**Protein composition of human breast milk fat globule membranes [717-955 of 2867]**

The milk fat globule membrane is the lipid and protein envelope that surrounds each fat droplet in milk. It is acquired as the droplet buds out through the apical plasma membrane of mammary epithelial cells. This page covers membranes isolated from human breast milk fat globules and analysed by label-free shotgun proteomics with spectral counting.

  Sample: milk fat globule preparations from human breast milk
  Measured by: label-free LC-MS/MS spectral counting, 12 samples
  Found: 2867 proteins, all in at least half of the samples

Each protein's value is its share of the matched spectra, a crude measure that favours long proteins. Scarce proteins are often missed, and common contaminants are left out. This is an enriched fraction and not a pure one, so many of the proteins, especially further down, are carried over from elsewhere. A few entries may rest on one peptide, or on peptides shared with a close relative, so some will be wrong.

717. LANCL2 [0.028%]
718. MPDU1 [0.028%]
719. DYNLRB1 [0.028%]
720. UBE2G2 [0.028%]
721. ATP6V0C [0.028%]
722. DDX3X/DDX3Y [0.028%]
723. CLPTM1 [0.028%]
724. OSBPL9 [0.028%]
725. MSMO1 [0.028%]
726. TMX3 [0.028%]
727. MYL6 [0.028%]
728. GALK1 [0.028%]
729. RUVBL1 [0.028%]
730. ALDH1A3 [0.028%]
731. SEC11A [0.028%]
732. APOA4 [0.028%]
733. ANXA3 [0.028%]
734. APOB [0.028%]
735. CANT1 [0.028%]
736. CDK5RAP3 [0.027%]
737. CASP3 [0.027%]
738. NCKAP1 [0.027%]
739. CARMIL1 [0.027%]
740. ATP13A1 [0.027%]
741. SNX6 [0.027%]
742. SHMT1 [0.027%]
743. CHMP6 [0.027%]
744. ATP9A [0.027%]
745. BROX [0.027%]
746. SIGMAR1 [0.027%]
747. DRG1 [0.027%]
748. AACS [0.027%]
749. LGALS3BP [0.027%]
750. PRKAA1 [0.027%]
751. TPT1 [0.027%]
752. DHDDS [0.027%]
753. RPS18 [0.027%]
754. WFS1 [0.026%]
755. RASSF2 [0.026%]
756. CAPZA2 [0.026%]
757. AGPAT4 [0.026%]
758. PHB2 [0.026%]
759. ESD [0.026%]
760. DDT [0.026%]
761. PODXL [0.026%]
762. SEC31A [0.026%]
763. SLC1A1 [0.026%]
764. SLC25A5 [0.026%]
765. IGLC3 [0.026%]
766. CPNE2 [0.026%]
767. PSMA2 [0.026%]
768. PNKD [0.026%]
769. EIF1 [0.026%]
770. MTMR12 [0.026%]
771. STRAP [0.026%]
772. MCTS1 [0.026%]
773. PDZK1IP1 [0.026%]
774. PLXNA4 [0.026%]
775. FABP7 [0.026%]
776. CBS [0.026%]
777. PSME1 [0.026%]
778. PPP2CA/PPP2CB [0.026%]
779. PRSS8 [0.026%]
780. SQSTM1 [0.026%]
781. GGT5 [0.026%]
782. MEST [0.025%]
783. TMEM14C [0.025%]
784. TM9SF4 [0.025%]
785. SGPL1 [0.025%]
786. EEF1B2 [0.025%]
787. ALDH1A1 [0.025%]
788. GOLPH3L [0.025%]
789. DHRS3 [0.025%]
790. C4A [0.025%]
791. VPS26A [0.025%]
792. SLK [0.025%]
793. SCFD2 [0.025%]
794. NAP1L1 [0.025%]
795. RPS6 [0.025%]
796. COASY [0.025%]
797. SLC25A3 [0.025%]
798. ABRACL [0.025%]
799. IQGAP2 [0.025%]
800. NANS [0.025%]
801. ARPC2 [0.025%]
802. PDCD4 [0.025%]
803. ECH1 [0.025%]
804. UBXN4 [0.025%]
805. PEX14 [0.025%]
806. OSTF1 [0.025%]
807. RALA [0.025%]
808. CD82 [0.025%]
809. ANXA11 [0.024%]
810. PSMB8 [0.024%]
811. ITCH [0.024%]
812. YARS1 [0.024%]
813. RPL37A [0.024%]
814. RAB8A [0.024%]
815. PSEN1 [0.024%]
816. PDCD10 [0.024%]
817. SNX9 [0.024%]
818. PDIA5 [0.024%]
819. MYO18A [0.024%]
820. VAPB [0.024%]
821. RIT1 [0.024%]
822. PTP4A1 [0.024%]
823. ABCF1 [0.024%]
824. GRHPR [0.024%]
825. EPS8L2 [0.024%]
826. PEX11B [0.024%]
827. MGRN1 [0.024%]
828. PSMD11 [0.024%]
829. DNAJB6 [0.024%]
830. CHMP4B [0.024%]
831. RAB11A [0.024%]
832. RBM47 [0.024%]
833. TTC39C [0.024%]
834. PSMB4 [0.024%]
835. RAB6D [0.024%]
836. AIMP1 [0.024%]
837. ARF6 [0.024%]
838. ERLEC1 [0.024%]
839. SMIM1 [0.024%]
840. ADGRF1 [0.024%]
841. UBE2L3 [0.024%]
842. S100A16 [0.024%]
843. TACSTD2 [0.024%]
844. ACE2 [0.024%]
845. CNNM3 [0.023%]
846. PPP1R7 [0.023%]
847. TSG101 [0.023%]
848. HYCC1 [0.023%]
849. TBC1D8 [0.023%]
850. MARCKSL1 [0.023%]
851. PTPRA [0.023%]
852. CYFIP1/CYFIP2 [0.023%]
853. GOLPH3 [0.023%]
854. STK3 [0.023%]
855. MYO1E [0.023%]
856. RPS21 [0.023%]
857. APOBR [0.023%]
858. RHOB [0.023%]
859. ATP6V1E1 [0.023%]
860. RPL14 [0.023%]
861. MARS1 [0.023%]
862. RHOC [0.023%]
863. LPCAT1 [0.023%]
864. STX19 [0.023%]
865. VPS25 [0.023%]
866. TRIM16 [0.023%]
867. SLC2A9 [0.023%]
868. TMTC3 [0.023%]
869. WBP2 [0.023%]
870. ADAM10 [0.023%]
871. RPL38 [0.023%]
872. RPS9 [0.023%]
873. PON2 [0.023%]
874. SEPTIN2 [0.023%]
875. ACAT1 [0.023%]
876. ATP5PB [0.023%]
877. RDH14 [0.023%]
878. SERPINA3 [0.023%]
879. PSMA4 [0.023%]
880. MUC15 [0.023%]
881. USP9X [0.022%]
882. MIA3 [0.022%]
883. ATP2B1 [0.022%]
884. SH3GLB1 [0.022%]
885. LYPLA1 [0.022%]
886. SNX5 [0.022%]
887. LRRC47 [0.022%]
888. MBLAC2 [0.022%]
889. CDIPT [0.022%]
890. PSMB1 [0.022%]
891. PSMC6 [0.022%]
892. LMF1 [0.022%]
893. WDR37 [0.022%]
894. RPS19 [0.022%]
895. PRXL2A [0.022%]
896. IPO5 [0.022%]
897. ECPAS [0.022%]
898. UBA5 [0.022%]
899. MAPK13 [0.022%]
900. EPHA7 [0.022%]
901. TUBB6 [0.022%]
902. G3BP1 [0.022%]
903. INPP5A [0.022%]
904. CLPTM1L [0.022%]
905. AP3D1 [0.022%]
906. MBOAT7 [0.022%]
907. CLCC1 [0.022%]
908. EIF4A2 [0.022%]
909. TMEM205 [0.022%]
910. TSN [0.022%]
911. PLXND1 [0.022%]
912. SDF2L1 [0.022%]
913. RPL27 [0.022%]
914. ARPC4 [0.022%]
915. SLC7A2 [0.021%]
916. SLC1A2 [0.021%]
917. OLA1 [0.021%]
918. SEPTIN7 [0.021%]
919. PPP6C [0.021%]
920. DHCR7 [0.021%]
921. VDAC2 [0.021%]
922. RALGAPB [0.021%]
923. PCMT1 [0.021%]
924. PACS1 [0.021%]
925. PHPT1 [0.021%]
926. CHMP7 [0.021%]
927. MTDH [0.021%]
928. SLCO4C1 [0.021%]
929. PSMA5 [0.021%]
930. GYS1 [0.021%]
931. IGF2R [0.021%]
932. HNRNPK [0.021%]
933. PSMC2 [0.021%]
934. ADAM9 [0.021%]
935. CASC4 [0.021%]
936. MSN [0.021%]
937. RHEB [0.021%]
938. NPEPPS [0.021%]
939. RPS6KA3 [0.021%]
940. AGPAT1 [0.021%]
941. TMEM120A [0.021%]
942. SQOR [0.021%]
943. F2 [0.021%]
944. TMBIM1 [0.021%]
945. RBBP9 [0.021%]
946. CYB5B [0.021%]
947. VAMP8 [0.021%]
948. TARS1 [0.02%]
949. MIA2 [0.02%]
950. DNPEP [0.02%]
951. SRP72 [0.02%]
952. MFSD6 [0.02%]
953. CAPRIN1 [0.02%]
954. AP1M2 [0.02%]
955. UNC13B [0.02%]